## Metabolites identified in feces of captive cheetahs (Acinonyx jubatus) on a beef-based diet

Feces were collected from healthy captive cheetahs fed a commercial beef-based diet, as part of a study on diet and liver necrosis in this species. Metabolites were extracted with methanol, separated by reversed-phase liquid chromatography and identified by matching fragment spectra against reference libraries. Cheetahs are obligate carnivores, so their gut contents are shaped largely by meat protein and by bile secreted into the intestine.

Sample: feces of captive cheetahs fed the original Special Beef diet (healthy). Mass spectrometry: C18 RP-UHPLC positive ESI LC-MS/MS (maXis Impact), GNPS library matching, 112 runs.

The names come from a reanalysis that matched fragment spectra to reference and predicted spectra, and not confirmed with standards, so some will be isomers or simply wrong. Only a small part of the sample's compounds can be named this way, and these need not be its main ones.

| Compound | Runs identified in |
| --- | --- |
| Tryptophan | 112/112 |
| Tyramine | 96/112 |
| Tyrosine | 88/112 |
| Riboflavin | 83/112 |
| 12-Ketolithocholic acid | 81/112 |
| Trihydroxycholestanoic acid | 60/112 |
| Phenylalanine | 48/112 |
| Cholic acid | 36/112 |
| Lumichrome | 29/112 |
| Thiamine | 27/112 |
| Glycocholic acid | 11/112 |
| Lithocholic acid | 6/112 |

Tryptophan, tyrosine and the tyrosine-derived amine tyramine appear in most runs, and phenylalanine in fewer, consistent with a protein-rich meat diet and bacterial decarboxylation in the gut. Primary bile acids (cholic and glycocholic acid), the bile acid precursor trihydroxycholestanoic acid and microbially modified forms such as 12-ketolithocholic and lithocholic acid are also detected, reflecting bile secretion followed by bacterial transformation in the colon. Riboflavin appears together with its breakdown product lumichrome.